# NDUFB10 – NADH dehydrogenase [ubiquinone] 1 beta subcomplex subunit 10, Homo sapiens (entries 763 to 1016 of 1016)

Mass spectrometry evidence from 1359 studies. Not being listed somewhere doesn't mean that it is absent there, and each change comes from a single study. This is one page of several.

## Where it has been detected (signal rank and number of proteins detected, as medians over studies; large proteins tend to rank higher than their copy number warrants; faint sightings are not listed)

  fibroblasts (Homo sapiens with Murine respirovirus) — rank 3900 of 7300 (1 study)
  H9 embryonic stem cells — rank 3100 of 4600 (1 study)
  GP2d cells — rank 3700 of 6200 (1 study)
  midbrain organoids — rank 3900 of 6300 (1 study)
  TIG-3 cells — rank 4100 of 6700 (1 study)
  NCI-H929 cells — rank 4700 of 8500 (1 study)
  SEM cells — rank 4600 of 8100 (1 study)
  lymphoma cell lines — rank 5200 of 9100 (1 study)
  D283 Med cells — rank 6300 of 9600 (1 study)

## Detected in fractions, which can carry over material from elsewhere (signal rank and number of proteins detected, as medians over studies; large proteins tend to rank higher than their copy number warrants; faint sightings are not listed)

  K562 cells, mitochondria — rank 40 of 3100 (1 study)
  SH-SY5Y cells, cell surface — rank 95 of 2300 (1 study)
  HCT116 cells, mitochondria — rank 100 of 1900 (2 studies, 82 to 120)
  substantia nigra, synaptosomes — rank 82 of 1100 (1 study)
  P493-6 cells, membranes — rank 140 of 2700 (1 study)
  induced pluripotent stem cells, mitochondria-enriched membranes — rank 160 of 3300 (1 study)
  Jurkat cells, SMA-resistant membranes — rank 110 of 1500 (1 study)
  angular gyrus, sarkosyl-insoluble fraction — rank 260 of 7500 (1 study)
  kidney tubulointerstitium, cellular fraction — rank 140 of 2000 (1 study)
  glomerulus, cellular fraction — rank 180 of 2300 (1 study)
  K562 cells, SMA-resistant membranes — rank 100 of 710 (1 study)
  retina, RIPA buffer extract — rank 260 of 4600 (1 study)
  SK-N-BE(2)-C cells, plasma membrane — rank 280 of 4900 (1 study)
  HEK293T cells, mitochondria — rank 210 of 2800 (3 studies, 130 to 290)
  K562 cells, mitochondria insoluble fraction — rank 220 of 2700 (1 study)
  U2OS cells, mitochondria-enriched membranes — rank 280 of 3900 (1 study)
  skeletal muscle, mitochondria-enriched fraction — rank 150 of 1100 (1 study)
  brain white matter, myelin — rank 320 of 4600 (1 study)
  dermal fibroblasts, extracellular matrix — rank 180 of 1400 (1 study)
  HAP1 cells, mitochondria — rank 250 of 2700 (1 study)
  Kelly cells, plasma membrane — rank 280 of 3400 (1 study)
  neuroblastoma xenograft, plasma membrane — rank 340 of 4300 (1 study)
  SK-N-AS cells, plasma membrane — rank 350 of 4400 (1 study)
  MCF7 cells, membrane and organelle fraction — rank 220 of 1800 (1 study)
  HL-60 cells, SMA-resistant membranes — rank 210 of 1400 (1 study)
  NCI-H358 tumoroids, extracellular matrix extract — rank 290 of 2500 (1 study)
  U2OS cells, mitochondrial membranes — rank 370 of 3600 (1 study)
  lung adenocarcinoma cell lines, membranes — rank 290 of 2200 (1 study)
  HEK293 cells, mitochondria — rank 360 of 3100 (6 studies, 53 to 680)
  IMR-5 cells, plasma membrane — rank 460 of 4500 (1 study)
  NLF cells, plasma membrane — rank 480 of 4300 (1 study)
  retinal pigment epithelium, mitochondria-enriched fraction — rank 500 of 4100 (1 study)
  NCCIT cells, membranes — rank 460 of 3400 (1 study)
  AMO-1 cells, cell surface — rank 460 of 3400 (1 study)
  umbilical vein endothelial cells, mitochondria — rank 420 of 2900 (1 study)
  A549 cells, nucleus — rank 310 of 1500 (1 study)
  fibroblasts, mitochondria-enriched membranes — rank 440 of 3100 (1 study)
  KG-1a cells, SMA-resistant membranes — rank 420 of 2700 (1 study)
  SH-SY5Y cells, mitochondria — rank 450 of 3000 (1 study)
  SH-SY5Y cells, plasma membrane — rank 580 of 4600 (1 study)
  glioblastoma cells, mitochondria-associated membranes — rank 780 of 7500 (1 study)
  myeloma plasma cells, cell surface — rank 410 of 2000 (1 study)
  U2OS cells, nucleus — rank 370 of 1600 (1 study)
  cerebral cortex, synaptoneurosomes — rank 680 of 5400 (1 study)
  SHEP21N cells, membranes — rank 540 of 3200 (1 study)
  HEK293F cells, nucleus — rank 690 of 5100 (1 study)
  skin, amyloid fibril extract — rank 420 of 1900 (1 study)
  brain, extracellular matrix — rank 350 of 1200 (1 study)
  16HBE14o- cells, microvesicles — rank 620 of 3800 (1 study)
  iPSC-derived cardiac fibroblast matrix, decellularized extracellular matrix — rank 770 of 5700 (1 study)
  engineered vascular tissue, soluble extract — rank 940 of 8100 (1 study)
  engineered vascular tissue, ECM-enriched extract (guanidine) — rank 920 of 7800 (1 study)
  HCT116 cells, nucleus — rank 630 of 3500 (3 studies, 610 to 1000)
  lung, insoluble fraction — rank 400 of 1400 (1 study)
  substantia nigra, neuromelanin granules — rank 460 of 1800 (1 study)
  middle frontal gyrus, membranes — rank 450 of 1700 (1 study)
  MIA PaCa-2 cells, membranes — rank 540 of 2300 (1 study)
  HL-60 cells, nucleus — rank 490 of 1900 (1 study)
  kidney organoids, cellular fraction — rank 730 of 4100 (1 study)
  IMR-90 cells, soluble fraction — rank 960 of 7100 (1 study)
  SH-SY5Y cells, extracellular neuromelanin-like granules — rank 500 of 1900 (1 study)
  kidney organoids, extracellular matrix — rank 700 of 3500 (1 study)
  MDA-MB-231 cells, nucleus — rank 810 of 4600 (1 study)
  NCI-H358 cells in decellularized lung scaffold, extracellular matrix extract (Homo sapiens with Rattus norvegicus) — rank 660 of 3000 (1 study)
  DOK cells, migrasomes — rank 580 of 2300 (1 study)
  cerebral cortex, microvessels — rank 960 of 6100 (1 study)
  BLaER1 cells, chromatin — rank 860 of 4800 (1 study)
  RPMI 8226 cells, cell surface — rank 670 of 2900 (2 studies, 630 to 710)
  NB-EBC1 cells, plasma membrane — rank 920 of 5000 (1 study)
  L363 cells, cell surface — rank 720 of 3000 (1 study)
  fetal cortex cerebroids, soluble ECM fraction — rank 700 of 2800 (1 study)
  liver, low-speed pellet — rank 800 of 3600 (1 study)
  LAPC-4 cells, extracellular vesicles — rank 1000 of 5600 (1 study)
  IMR-90 cells, insoluble fraction — rank 1200 of 7300 (1 study)
  SK-BR-3 cells, membranes — rank 710 of 2500 (1 study)
  foreskin fibroblasts, cytoplasm — rank 1100 of 5900 (1 study)
  pancreatic cancer cell lines, nucleus — rank 800 of 2800 (1 study)
  U2OS cells, chromatin — rank 1000 of 4100 (2 studies, 610 to 1400)
  HEK293 cells, soluble fraction — rank 1000 of 4300 (1 study)
  MDA-MB-231 cells, membranes — rank 1100 of 4300 (1 study)
  liver, microsomes — rank 1000 of 3800 (1 study)
  metastatic melanoma tissue, extracellular vesicles — rank 1300 of 6000 (1 study)
  rhabdomyosarcoma cells, membranes — rank 1200 of 4500 (1 study)
  spinal cord, synaptoneurosomes — rank 1300 of 5500 (1 study)
  angular gyrus, Sarkosyl-soluble fraction — rank 1100 of 4000 (1 study)
  HEK293 cells, chromatin — rank 1300 of 4500 (1 study)

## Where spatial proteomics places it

  mitochondrion — U2OS cells, NCI-H1568 cells, NCI-H1975 cells, NCI-H2009 cells, NCI-H727 cells, Flp-In 293 cells, MRC-5 cells, fibroblasts, HFFF2 cells, liver, HEK293 cells, THP-1 cells, iNeurons, iPSC-CMs, A549 cells

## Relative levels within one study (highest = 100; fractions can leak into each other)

  SK-BR-3 cells 100, LCC2 cells 68, MCF7 cells 63, HCC1569 cells 58, down to HCC1937 cells 48
  T47D cells 100, HCC1419 cells 75, MCF7 cells 68, SUM149PT cells 63, down to BT-20 cells 45
  hepatocytes 100, Kupffer cells 77, hepatic stellate cells 23, liver sinusoidal endothelial cells 13
  HL-60 cells 100, SIG-M5 cells 56, MV4-11 cells 54, MOLM-13 cells 53, down to UT-7 cells 25
  Kasumi-10 cells 100, 697 cells 76, MOLT-13 cells 75, COG-LL-317 cells 75, down to NALL-1 cells 43
  TT cells 100, KYSE-270 cells 82, SU.86.86 cells 56, COR-L24 cells 32
  fractions of trophectoderm stem cells: nanovesicles 100, whole 19
  HepG2 cells 100, HuH-1 cells 76, SNU-182 cells 72, Huh7 cells 71, down to PH5CH hepatocytes 44
  K562 cells 100, NCI-H1975 cells 88, MCF7 cells 77, SK-MEL-2 cells 77, down to LPS141 cells 40
  SW1990 cells 100, HPAC cells 52, AsPC-1 cells 47, Panc 10.05 cells 47, down to MIA PaCa-2 cells 23
  HepG2 cells 100, HuH-1 cells 76, SNU-182 cells 72, Huh7 cells 71, down to PH5CH cells 44
  OVSAHO cells 100, NIH:OVCAR-3 cells 81, JHOC-5 cells 75, KURAMOCHI cells 66, down to IGROV1 cells 39
  NOMO-1 cells 100, K562 cells 49, MOLM-16 cells 36
  MCF10A cells 100, BT-549 cells 34, MDA-MB-231 cells 18
  fractions of MDA-MB-231 cells: motile vesicles 100, blebbisomes 64, large extracellular vesicles 25, small extracellular vesicles 1

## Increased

  human 1BR3-hTERT immortalized fibroblasts; 6 Gy irradiation (48 h) vs untreated, in PBRM1 knockout cells: 1.5x (n=2)
  human 22Rv1 prostate cancer cells vs human RWPE-1 benign prostate epithelial cells; 22Rv1 prostate cancer cells vs benign RWPE-1 cells, both in MEM: 1.6x (n=3)
  human A375 melanoma cells; vemurafenib (24 h) vs untreated: 1.9x (n=3)
  primary human brain astrocytes cultured from healthy cortical tissue; HIV-1 and SARS-CoV-2 co-infection vs mock: 1.3x (n=3)
  human bone marrow-derived mesenchymal stromal cells expanded in culture; adipogenic differentiation (14 days) vs undifferentiated: 2.9x (n=5)
  cortical neurons differentiated from human induced pluripotent stem cells vs neural progenitor cells differentiated from human induced pluripotent stem cells; neurons vs neural progenitor cells: 1.8x (n=6)
  10-week cortical organoids differentiated from human induced pluripotent stem cells vs human induced pluripotent stem cells (UCLiOO017-A-1 line); cortical organoids (BrainPhys medium) vs undifferentiated iPSCs: 1.9x (n=3)
  normal human dermal fibroblasts cultured in vitro; conversion into adipocyte-like cells vs non-converted fibroblasts: 3.4x (n=6)
  human neocortex-derived neuroepithelial stem cell cultures; 120 days of differentiation vs undifferentiated stem cells: 2x (n=2)
  adipocytes differentiated in culture from stromal vascular fraction cells of human subcutaneous adipose tissue; rosiglitazone vs solvent control: 2.8x (n=7)
  esophageal epithelial biopsies from adults; eosinophilic esophagitis vs healthy control: 1.7x (n=10)
  human GSC456 glioblastoma stem cells; YRDC knockdown vs control knockdown, both in high threonine medium: 1.4x (n=4)
  urea-soluble insoluble fraction of human HEK293 cells transfected with huntingtin exon 1 constructs; Httex1 72Q-GFP vs GFP alone: 6.8x (n=3)
  human HEK293 cells; alternative oxidase expression vs none, in COX6B1 knockout cells: 2x (n=3, technical repeats)
  human HEK293 cells; AOX expression in COX6B1 knockout vs COX6B1 knockout: 1.7x (n=3)
  human HEK293T cells; MG132 vs DMSO in cysteine-free medium: 1.5x (n=4)
  lysosomes purified from human HEK293T cells; LYSET knockout vs wild type: 5.4x (n=3)
  human HT-1080 cells; PSTK knockout vs wild type, both treated with BSO: 2x (n=5)
  NP-40-insoluble fraction of human IMR90 lung fibroblasts; replicative senescent vs proliferative, both ATP-supplemented: 2.1x (n=4)
  H9 human embryonic stem cells differentiating into induced neurons by NGN2 induction; day 8 vs day 0 of neuronal differentiation: 1.4x (n=2)
  H9 human embryonic stem cells differentiating into induced neurons by NGN2 induction; day 10 vs day 0 of neuronal differentiation: 1.5x (n=2)
  H9 human embryonic stem cells differentiating into induced neurons by NGN2 induction; day 12 vs day 0 of neuronal differentiation: 1.6x (n=2)
  human iPSC-derived NGN2-induced glial-free excitatory neurons (igNeurons) differentiated from iPSCs; day 40 neurons vs undifferentiated iPSCs: 2.1x (n=3)
  human iPSC-derived cells carrying doxycycline-inducible NGN2, cultured feeder-free; day 7 of neuronal induction vs undifferentiated iPSCs: 1.8x (n=3)
  human iPSC-derived cells carrying doxycycline-inducible NGN2, cultured feeder-free; day 14 of neuronal induction vs undifferentiated iPSCs: 2x (n=3)
  human iPSC-derived cardiomyocytes; day 60 vs day 5 of maturation, wild type: 5.5x (n=3)
  human KOLF2.1J iPSCs differentiated into neurons in culture; day 7 of neuronal differentiation vs undifferentiated iPSCs: 1.6x (n=5)
  human KOLF2.1J iPSCs differentiated into neurons in culture; day 14 of neuronal differentiation vs undifferentiated iPSCs: 1.5x (n=5)
  human KOLF2.1J iPSCs differentiated into neurons in culture; day 21 of neuronal differentiation vs undifferentiated iPSCs: 1.7x (n=5)
  human KOLF2.1J iPSCs differentiated into neurons in culture; day 28 of neuronal differentiation vs undifferentiated iPSCs: 1.8x (n=5)
  human Ff-I01 iPSCs differentiated into hepatocyte-like cells in 2D culture; day 11 of differentiation vs day 0 iPSCs: 1.5x (n=3)
  human Ff-I01 iPSCs differentiated into hepatocyte-like cells in 2D culture; day 13 of differentiation vs day 0 iPSCs: 2x (n=3)
  human Ff-I01 iPSCs differentiated into hepatocyte-like cells in 2D culture; day 17 of differentiation vs day 0 iPSCs: 3x (n=2)
  human Ff-I01 iPSCs differentiated into hepatocyte-like cells in 2D culture; day 21 of differentiation vs day 0 iPSCs: 2x (n=3)
  human LNCaP prostate cancer cells vs human RWPE-1 benign prostate epithelial cells; LNCaP prostate cancer cells vs benign RWPE-1 cells, both in MEM: 1.8x (n=3)
  human MDA-MB-231 breast cancer cells; palbociclib (7 days) vs DMSO, in serum-containing medium: 1.3x (n=2)
  human MDA-MB-231 breast cancer cells; palbociclib (7 days) vs DMSO, serum-free medium for the last 24 h: 1.3x (n=3)
  primary human myotubes differentiated in culture from skeletal muscle myoblasts in serum-free medium; IGF1 supplementation vs none, day 9 of differentiation: 1.6x (n=4)
  human OMM2.5 uveal melanoma cells expressing Cas9 with a doxycycline-inducible CDS2 sgRNA; doxycycline-induced CDS2 knockout vs DMSO vehicle: 1.3x (n=3)
  pancreatic cells differentiated in vitro from human embryonic stem cell line HUES8; day 59 duct-like organoids vs day 13 pancreatic progenitors: 1.6x (n=3)
  human PaTu-8988T pancreatic cancer cells; 5 uM brequinar (24 h) vs DMSO: 1.3x (n=3)
  primary human retinal endothelial cells; miR-143 mimic vs scrambled control miRNA: 1.6x (n=4)
  human SH-SY5Y neuroblastoma cells; retinoic acid (7 days) vs vehicle: 1.5x (n=3)
  human SH-SY5Y neuroblastoma cells; retinoic acid in 10% FBS for 6 days vs undifferentiated: 1.6x (n=3)
  vastus lateralis skeletal muscle of adult men; long-term endurance training vs untrained, in men: 1.4x (n=9)
  vastus lateralis skeletal muscle of adult women; long-term endurance training vs untrained, in women: 1.4x (n=8)
  patient-derived SU-DIPGXIII diffuse midline glioma cells; FB23-2 (8 µM, 24 h) vs DMSO: 1.9x (n=3)
  PMA-differentiated human THP-1 macrophages; MVA infection (12 h) vs mock-infected (12 h): 1.3x (n=2)
  PMA-differentiated human THP-1 macrophages vs human THP-1 cells; PMA-differentiated M0 macrophages vs undifferentiated THP-1 monocytes: 2.1x (n=3)

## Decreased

  human acute myeloid leukaemia cells; TGS1 knockdown vs control shRNA: 1.9x (n=3)
  primary B cells isolated from human peripheral blood and cultured; EBV infection (4 days) vs uninfected: 1.3x (n=3)
  human BT-549 breast cancer cells vs human MCF-10A breast epithelial cells; BT-549 triple-negative breast cancer cells vs non-tumorigenic MCF-10A cells: 2.7x (n=9)
  human BxPC-3 pancreatic ductal adenocarcinoma cells; RS-35d (20 µM, 24 h) vs DMSO vehicle: 2.7x (n=3)
  cultured human cancer cells; IMT1 (96 h) vs untreated: 2.7x (n=5)
  human cerebral organoids derived from stem cells; day 43 vs day 0 of differentiation: 1.5x (n=4)
  human cerebral organoids derived from stem cells; day 70 vs day 0 of differentiation: 1.6x (n=4)
  human cerebral organoids derived from stem cells; day 120 vs day 0 of differentiation: 1.6x (n=4)
  choroid plexus organoids grown from a human stem cell line; 1% O2 for 24 h then 24 h normoxia vs healthy normoxia: 2x (n=9)
  extracellular vesicles isolated from the interstitium of human colon tissue; colon tumour vs non-tumour mucosa: 1.8x (n=10)
  formalin-fixed paraffin-embedded tissue from colorectal cancer patients; primary colorectal cancer tumour vs normal colon tissue: 1.5x (n=16)
  colorectal adenocarcinoma tissue of colorectal cancer patients vs colonic mucosa of colorectal cancer patients; colorectal adenocarcinoma vs matched benign colonic mucosa: 1.5x (n=15)
  mitochondria isolated from human HAP1 cells; NDUFB10 knockout vs wild type: quantified only in wild type (n=3)
  left ventricular heart tissue of humans; Barth syndrome vs non-failing donors: 3.9x (n=13)
  human HEK293 cells; MRPS27 knockout vs wild type: 3.6x (n=4)
  human HEK293 cells; MRPS31 knockout vs wild type: 4.5x (n=4)
  mitochondria isolated from human HEK293 cells; GTPBP8 knockout vs wild type: 2x (n=3)
  human HEK293 cells; MFN2 knockout vs wild type: 1.5x (n=5)
  human HEK293 cells; COX6B1 knockout vs wild type: 2x (n=3)
  human HEK293 cells; ATP5F1B knockout vs wild type: 2.2x (n=3)
  human HEK293 cells; SDHA knockout vs control: 1.8x (n=3)
  human HEK293T cells; NDUFB10 knockout vs wild type: quantified only in wild type (n=3)
  hepatic progenitor cells (day 9 of differentiation) derived from human embryonic stem cells; HNF4A DNA-binding domain deletion vs wild type, at day 9: 1.7x (n=4)
  immature hepatocytes (day 16 of differentiation) derived from human embryonic stem cells; HNF4A DNA-binding domain deletion vs wild type, at day 16: 2.9x (n=4)
  lysosomes isolated by Lyso-IP from human K562 CRISPRi cells (total lysosomal extract); MYLIP knockdown vs non-targeting control: 1.3x (n=3)
  adjacent non-tumour kidney tissue from patients with chromophobe renal cell carcinoma; chromophobe renal cell carcinoma tumour vs adjacent healthy kidney tissue: 2x (n=10)
  kidney organoids differentiated from human induced pluripotent stem cells; day 34 vs day 22 of differentiation: 2.3x (n=3)
  liver tissue from patients with hepatocellular carcinoma; hepatocellular carcinoma tumor vs adjacent non-tumor tissue: 2.5x (n=124)
  formalin-fixed paraffin-embedded liver tissue from patients with hepatocellular carcinoma; lymphocyte-rich hepatocellular carcinoma vs adjacent normal tissue: 2.2x (n=13)
  membrane proteins from human lung adenocarcinoma cell lines; CL1-5 cell line vs CL1-0 cell line: 2x (n=3)
  human MDA-MB-231 triple-negative breast cancer cells; TR-57 (150 nM, 48 h) vs DMSO vehicle: 2.1x (n=11)
  human MDA-MB-231 breast cancer cells vs human MCF-10A breast epithelial cells; MDA-MB-231 triple-negative breast cancer cells vs non-tumorigenic MCF-10A cells: 5.7x (n=9)
  hSYN1::dTomato-positive cells FACS-sorted from telencephalic organoids grown from human H9 dual reporter stem cells; day 120 vs day 40 in hSYN1::dTomato+ neurons: 1.3x (n=3)
  formalin-fixed paraffin-embedded pancreas tissue from people; pancreatoblastoma vs normal: 1.8x (n=9)
  formalin-fixed paraffin-embedded pancreas tissue from people; pancreatic ductal adenocarcinoma vs normal: 1.7x (n=9)
  human RD embryonal rhabdomyosarcoma cells; STAU1 knockdown vs control: 1.6x (n=3)
  human induced pluripotent stem cell-derived retinal pigment epithelium monolayers; 48 h after enzymatic dissociation vs undissociated monolayer: 1.4x (n=3)
  full-thickness skin biopsies from leg wounds of healthy older adults; 7 days after wounding vs 1 day after wounding: 1.5x (n=14)
  sonicate fluid from arthroplasty components removed at revision surgery from people; periprosthetic joint infection vs non-infectious arthroplasty failure: 1.7x (n=24)
  human SUM159 breast cancer cells; MZ1-resistant vs parental: 1.7x (n=4)
  chromatin fraction of human U2OS cells; H2O2 (60 min) vs untreated: 1.5x (n=4)

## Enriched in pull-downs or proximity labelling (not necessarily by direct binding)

  anti-FLAG pull-downs from human 293 cells transfected with FLAG-AK2 vs anti-FLAG pull-downs from human 293 cells transfected with empty vector; FLAG-AK2 pull-down vs empty vector pull-down, both SDA crosslinked in cells: 2.5x (n=3)
  anti-FLAG pull-downs from human 293FT cells; FLAG-SPSB1 pull-down vs empty vector pull-down: quantified only in SPSB1 bait (n=4)
  anti-V5 pull-downs from human A549 cells expressing doxycycline-induced V5-tagged proteins; V5-MSR1 pull-down vs V5-EGFP pull-down, both after IFNα: quantified only in MSR1 IFN (n=3)
  anti-FLAG pull-downs from human cultured cells; COX4-Flag pull-down vs COA7 knockout control: 10x (n=3)
  anti-FLAG pull-downs from human cultured cells; TMEM126A-Flag pull-down vs wild-type control, digitonin: 22x (n=3)
  streptavidin pull-downs of mitochondrial fractions from human cultured cells expressing TurboID (BF) fusions; NDUFA9 pull-down vs mitochondrial-targeted control, empty vector, DMSO: 6.5x (n=3)
  neutravidin pull-downs of clicked probe-labeled proteins from human epithelial cancer cells; x-alk-TA probe with UV vs without UV: 2.5x (n=4)
  Sec61b pull-downs from human HEK293 cells; wild-type Sec61b pull-down vs control pull-down: 14x (n=2)
  Sec61b pull-downs from human HEK293 cells; wild-type Sec61b pull-down with ER stress-inducing drug vs control pull-down: 13x (n=2)
  anti-FLAG pull-downs from human HEK293 cells; FLAG-SFXN4 pull-down vs control pull-down: 4.8x (n=3)
  anti-FLAG pull-downs from human HEK293 cells; COX4-FLAG pull-down vs untagged control: 9.3x (n=3)
  Strep-Tactin pull-downs from human HEK293 Jump-In cells expressing Strep-HA tagged bait; SLC6A8 wild-type pull-down vs GFP alone: 20x (n=2)
  Strep pull-downs from human HEK Flp-In T-REx cells expressing MIA40-Strep vs Strep pull-downs from human HEK Flp-In T-REx cells expressing no bait (mock); MIA40-Strep pull-down vs mock control pull-down: quantified only in MIA40-Strep (n=8)
  anti-HA pull-downs from human HEK293 cells; CPOX-HA pull-down vs mock: 2.3x (n=4)
  antibody-guided proximity-labeling pull-downs from human HEK293T cells; anti-SSBP1 antibody vs control IgG: 69x (n=3)
  antibody-guided proximity-labeling pull-downs from human HEK293T cells; anti-TOMM20 antibody vs control IgG: 32x (n=3)
  anti-FLAG pull-downs from human HEK293T cells; NDUFAB1-FLAG pull-down vs wild-type control pull-down: 4.3x (n=3)
  anti-GFP pull-downs from human HEK293T cells transiently expressing GFP-fusion proteins; GFP-TRIB2 pull-down vs GFP alone: 6.9x (n=3)
  streptavidin pull-downs of biotinylated proteins from human HEK293T cells; APEX2-HspB2 with equimolar HspB3 vs APEX2-NLS control: 2.3x (n=2)
  APEX proximity-labelling pull-downs from human HEK293T cells; APEX-p62 pull-down vs APEX alone: 2.7x (n=5)
  Strep-Tactin XT pull-downs from human HEK293T cell lysate; E6AP-Ub conjugate pull-down vs empty beads: quantified only in E6AP-Ub bait (n=3)
  Strep-Tactin XT pull-downs from human HEK293T cell lysate; E6AP-Ub conjugate pull-down vs ubiquitin bait pull-down: 4.4x (n=3)
  anti-His pull-downs from human HEK293T Flp-In T-REx cells after DSP cross-linking and digitonin lysis; AFG3L2-His pull-down vs cells without His-tagged bait: 7.5x (n=4)
  anti-His pull-downs from human HEK293T Flp-In T-REx cells after DSP cross-linking and digitonin lysis; AFG3L2 E408Q-His pull-down vs cells without His-tagged bait: 4.7x (n=4)
  human Group 3 medulloblastoma cells; NDP52 IP vs control IP, both irradiated: 2.2x (n=3)
  streptavidin pull-downs of newly synthesized extracellular matrix proteins from human NCI-H358 lung carcinoma cells grown in decellularized rat lung scaffolds; Ac4GalNAz-labelled pull-down vs vehicle (DMSO) pull-down: quantified only in scaffold Ac4GalNAz (n=3)
  GFP-Trap pull-downs from transfected human RPE-1 cells; LAMTOR1-GFP pull-down vs GFP alone, in USP32 wild-type cells: quantified only in USP32 WT (n=3)
  biotin-azide Neutravidin pull-downs of photo-crosslinked probe-labelled proteins from human SJSA-1 cells; PP-2 probe (5 µM) vs null probe (20 µM): quantified only in PP-2 probe (n=4)
  APEX2 proximity-labelling streptavidin pull-downs from human U2OS Flp-In T-REx cells expressing mitochondria-anchored FRB-FIS1; APEX2-ULK1-K46I vs APEX2 alone, both tethered to mitochondria: 4.4x (n=3)
  streptavidin pull-downs from human U87MG glioma cells; endocytosed biotinylated capture vs control capture, normoxia: quantified only in Endocytosed normoxia (n=3)
  streptavidin pull-downs from human U87MG glioma cells; endocytosed biotinylated capture vs control capture, hypoxia: quantified only in Endocytosed hypoxia (n=3)

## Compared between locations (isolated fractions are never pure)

  extracellular vesicles isolated by density gradient from postmortem brain tissue of individuals with Alzheimer's disease; density fraction 4 (endo-lysosomal-enriched EVs) vs fraction 1 (plasma membrane-enriched EVs): 2.5x higher (n=8)
  extracellular vesicles isolated by density gradient from postmortem brain tissue of individuals with Alzheimer's disease; density fraction 7 (mitochondria-enriched EVs) vs fraction 4 (endo-lysosomal-enriched EVs): 13x higher (n=8)
  extracellular vesicles isolated by density gradient from postmortem brain tissue of individuals with Alzheimer's disease; density fraction 8 vs fraction 1: 41x higher (n=5)
  Homo sapiens CD4+ T cells; membrane/organelle fraction vs cytosol, resting cells: 3.8x higher (n=3)
  Homo sapiens; cultured fibroblasts vs cultured keratinocytes: 2.5x lower (n=5)
  Homo sapiens HEK293F cells; nuclear fraction vs cytoplasmic fraction: 5.1x higher (n=4)
  human HEK293T cells expressing cleavable epitope-tagged REEP5; microsomes vs cell lysate: 1.4x lower (n=3)
  Homo sapiens; hepatic stellate cells vs hepatocytes: 4.2x lower (n=3)
  Homo sapiens; HepG2 cells vs PH5CH hepatocytes: 2.1x higher (n=3)
  Homo sapiens; HUVECs vs iPSCs: 2.4x higher (n=3)
  Homo sapiens; KURAMOCHI vs OVSAHO cells: 1.5x lower (n=6)
  Homo sapiens; liver sinusoidal endothelial cells vs hepatocytes: 7.7x lower (n=3)
  extracellular vesicles from human MDA-MB-231 breast cancer cells; MoVes vs small EVs: 170x higher (n=3)
  Homo sapiens; hSYN1::dTomato+ neurons vs SOX2::EGFP+ progenitors at day 40: 1.8x higher (n=3)
  Homo sapiens; hSYN1::dTomato+ neurons vs SOX2::EGFP+ progenitors at day 60: 1.6x higher (n=3)
  Homo sapiens; stroma vs tumor epithelium: 1.6x lower (n=15)
  Homo sapiens; PC3 vs 22RV1 cells, both vehicle controls in full medium: 3.4x lower (n=2)
  Homo sapiens; RKO cells vs iPSCs: 1.6x lower (n=3)
  Homo sapiens skeletal muscle fibers; fast-twitch vs slow-twitch fibers, before training: 1.8x lower (n=5)
  Homo sapiens trophectoderm stem cells; extruded nanovesicles vs whole cell lysate: 4.3x higher (n=5)
  laser-microdissected formalin-fixed post-mortem human brain tissue; white matter vs cortex in control brain: 2.1x lower (n=3)

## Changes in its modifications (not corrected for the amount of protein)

  Y26 phosphorylation (O96000): human DLD-1 cells; 10% serum (10 min) vs untreated: 5.6x lower (n=4)